# Saccharomyces cerevisiae General negative regulator of transcription subunit 3 (NOT3) [P06102]

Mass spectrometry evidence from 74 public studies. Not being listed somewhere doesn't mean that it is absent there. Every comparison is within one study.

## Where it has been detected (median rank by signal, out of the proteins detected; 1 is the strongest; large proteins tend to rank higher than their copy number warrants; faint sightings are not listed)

- cultured cells  no. 1100 of 3400 (64 studies, middle half 900 to 1500)
- colonies  no. 1400 of 2500 (1 study)
- meiotic cells  no. 1800 of 2600 (1 study)

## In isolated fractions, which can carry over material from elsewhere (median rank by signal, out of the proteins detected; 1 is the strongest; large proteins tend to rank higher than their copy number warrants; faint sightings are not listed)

- cultured cells, crude membranes  no. 230 of 3500 (1 study)
- cultured cells, ribosomes  no. 420 of 1900 (1 study)
- cultured cells, insoluble fraction  no. 740 of 3200 (2 studies, 730 to 750)
- cultured cells, 78,000 g pellet  no. 750 of 2800 (1 study)
- cultured cells, 24,000 g pellet  no. 1000 of 3400 (1 study)

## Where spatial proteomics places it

- cytosol  yeast cells

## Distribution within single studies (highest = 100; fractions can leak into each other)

- fractions of cultured cells: crude membranes 100, ER membranes, Rtn1 immunoisolation 48, whole 44, carbonate-washed membranes 31
- fractions of cultured cells: 30 kDa filter retentate 100, 50 kDa filter retentate 78, 100 kDa filter retentate 21
- fractions of cultured cells: 78,000 g pellet 100, 24,000 g pellet 87, 12,000 g pellet 74, 6,000 g pellet 66, down to cytosol 47

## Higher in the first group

- 37 °C for 60 min vs 25 °C, wild type — Saccharomyces cerevisiae cells — 1.8× (n=3)

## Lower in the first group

- 37 °C for 30 min then recovery at 25 °C vs 25 °C — soluble fraction of Saccharomyces cerevisiae cultures — 4.3× (n=3)
- 0.45 mM H2O2 (15 min) vs untreated, monosome fraction — sucrose gradient fractions of formaldehyde-crosslinked cytoplasmic extracts from Saccharomyces cerevisiae BY4741 cells — 3× (n=4)
- desiccated and rehydrated soluble fraction vs total lysate — clarified lysate of Saccharomyces cerevisiae BY4742 cells from log-phase culture — 1.5× (n=3)

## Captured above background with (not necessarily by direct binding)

- Hsp78-GFP pull-down vs control pull-down, both in rho0 cells — anti-GFP pull-downs from Saccharomyces cerevisiae rho0 cells lacking mitochondrial DNA grown in galactose medium — 4× (n=4)

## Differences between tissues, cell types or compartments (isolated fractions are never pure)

- Elo3-isolated ER membranes vs whole cell lysate — Saccharomyces cerevisiae cells expressing Elo3 bait grown in SCD complete medium — 1.3× lower (n=3)
- Rtn1-isolated ER membranes vs whole cell lysate — Saccharomyces cerevisiae cells expressing Rtn1 bait grown in SCD complete medium — 1.3× lower (n=3)

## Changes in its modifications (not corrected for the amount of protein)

- S104 phosphorylation (P06102): nitrogen starvation vs exponential growth, wild type — Saccharomyces cerevisiae wild-type cells grown in synthetic dextrose complete medium — 2.9× higher (n=6)
- S111 phosphorylation (P06102): nitrogen starvation vs exponential growth, wild type — Saccharomyces cerevisiae wild-type cells grown in synthetic dextrose complete medium — 2.6× higher (n=6)
- S303 phosphorylation (P06102): rapamycin for 1 h vs untreated, in npr1 deletion cells — Saccharomyces cerevisiae cells grown in synthetic dextrose complete medium — 1.8× lower (n=3)
- S303 phosphorylation (P06102): starvation vs exponential growth — Saccharomyces cerevisiae BY4741 cells — 5.4× lower (n=2)
- S307 phosphorylation (P06102): starvation vs exponential growth — Saccharomyces cerevisiae BY4741 cells — 2.4× lower (n=2)
- S324 phosphorylation (P06102): 8 days of starvation vs exponential growth, both untreated — Saccharomyces cerevisiae cells grown in SD medium — 2× higher (n=3)
- S324 phosphorylation (P06102): heat shock vs exponential growth, both untreated — Saccharomyces cerevisiae cells grown in SD medium — 1.8× higher (n=3)
- S324 phosphorylation (P06102): nitrogen starvation vs exponential growth, wild type — Saccharomyces cerevisiae wild-type cells grown in synthetic dextrose complete medium — 2.1× higher (n=6)
- S344 phosphorylation (P06102): 8 days of starvation vs exponential growth, both untreated — Saccharomyces cerevisiae cells grown in SD medium — 6.7× higher (n=3)
- S344 phosphorylation (P06102): heat shock vs exponential growth, both untreated — Saccharomyces cerevisiae cells grown in SD medium — 5.8× higher (n=3)
- S347 phosphorylation (P06102): 8 days of starvation vs exponential growth, both untreated — Saccharomyces cerevisiae cells grown in SD medium — 17× higher (n=3)
- S348 phosphorylation (P06102): 8 days of starvation vs exponential growth, both untreated — Saccharomyces cerevisiae cells grown in SD medium — quantified only in day 8 untreated (n=3)
- S348 phosphorylation (P06102): heat shock vs exponential growth, both untreated — Saccharomyces cerevisiae cells grown in SD medium — quantified only in heat shock untreated (n=3)
- S348 phosphorylation (P06102): starvation vs exponential growth — Saccharomyces cerevisiae BY4741 cells — 14× higher (n=2)
- S359 phosphorylation (P06102): rapamycin for 1 h vs untreated, in npr1 deletion cells — Saccharomyces cerevisiae cells grown in synthetic dextrose complete medium — 1.6× lower (n=3)
- S359 phosphorylation (P06102): nitrogen starvation vs exponential growth, wild type — Saccharomyces cerevisiae wild-type cells grown in synthetic dextrose complete medium — 1.6× higher (n=6)
- S361 phosphorylation (P06102): rapamycin for 1 h vs untreated, in npr1 deletion cells — Saccharomyces cerevisiae cells grown in synthetic dextrose complete medium — 1.6× lower (n=3)
- S419 phosphorylation (P06102): nitrogen starvation vs exponential growth, wild type — Saccharomyces cerevisiae wild-type cells grown in synthetic dextrose complete medium — 1.6× higher (n=6)
- S442 phosphorylation (P06102): rim15 deletion vs wild type, both treated with rapamycin for 1 h — Saccharomyces cerevisiae cells grown in synthetic dextrose complete medium — 2.2× lower (n=3)
- S442 phosphorylation (P06102): nitrogen starvation vs exponential growth, wild type — Saccharomyces cerevisiae wild-type cells grown in synthetic dextrose complete medium — 2× lower (n=6)
- S446 phosphorylation (P06102): nitrogen starvation vs exponential growth, wild type — Saccharomyces cerevisiae wild-type cells grown in synthetic dextrose complete medium — 2.9× lower (n=6)
- S450 phosphorylation (P06102): heat shock vs exponential growth, both untreated — Saccharomyces cerevisiae cells grown in SD medium — 4.4× lower (n=3)
- S450 phosphorylation (P06102): nitrogen starvation vs exponential growth, wild type — Saccharomyces cerevisiae wild-type cells grown in synthetic dextrose complete medium — 1.7× lower (n=6)
- S450 and/or T454 phosphorylation (P06102): starvation vs exponential growth — Saccharomyces cerevisiae BY4741 cells — 6.4× lower (n=2)
- S544 phosphorylation (P06102): 8 days of starvation vs exponential growth, both untreated — Saccharomyces cerevisiae cells grown in SD medium — quantified only in day 8 untreated (n=3)
- S565 and/or S569 phosphorylation (P06102): starvation vs exponential growth — Saccharomyces cerevisiae BY4741 cells — 4.9× lower (n=2)
- S657 phosphorylation (P06102): nitrogen starvation vs exponential growth, wild type — Saccharomyces cerevisiae wild-type cells grown in synthetic dextrose complete medium — 2.1× lower (n=6)
- S798 phosphorylation (P06102): 8 days of starvation vs exponential growth, both untreated — Saccharomyces cerevisiae cells grown in SD medium — quantified only in day 8 untreated (n=3)
- T305 phosphorylation (P06102): rim15 deletion vs wild type, both treated with rapamycin for 1 h — Saccharomyces cerevisiae cells grown in synthetic dextrose complete medium — 2.2× lower (n=3)
- T305 phosphorylation (P06102): nitrogen starvation vs exponential growth, wild type — Saccharomyces cerevisiae wild-type cells grown in synthetic dextrose complete medium — 1.9× higher (n=6)
- T367 phosphorylation (P06102): nitrogen starvation vs exponential growth, wild type — Saccharomyces cerevisiae wild-type cells grown in synthetic dextrose complete medium — 2.7× lower (n=6)
- T369 phosphorylation (P06102): nitrogen starvation vs exponential growth, wild type — Saccharomyces cerevisiae wild-type cells grown in synthetic dextrose complete medium — 2.1× lower (n=6)
- T378 phosphorylation (P06102): nitrogen starvation vs exponential growth, wild type — Saccharomyces cerevisiae wild-type cells grown in synthetic dextrose complete medium — 3.9× lower (n=6)
- T431 phosphorylation (P06102): rapamycin for 1 h vs untreated, in npr1 deletion cells — Saccharomyces cerevisiae cells grown in synthetic dextrose complete medium — 1.6× lower (n=3)
- T439 phosphorylation (P06102): nitrogen starvation vs exponential growth, wild type — Saccharomyces cerevisiae wild-type cells grown in synthetic dextrose complete medium — 2.5× lower (n=6)
- T454 phosphorylation (P06102): rapamycin for 1 h vs untreated, in npr1 deletion cells — Saccharomyces cerevisiae cells grown in synthetic dextrose complete medium — 1.6× lower (n=3)
- T454 phosphorylation (P06102): nitrogen starvation vs exponential growth, wild type — Saccharomyces cerevisiae wild-type cells grown in synthetic dextrose complete medium — 3.4× lower (n=6)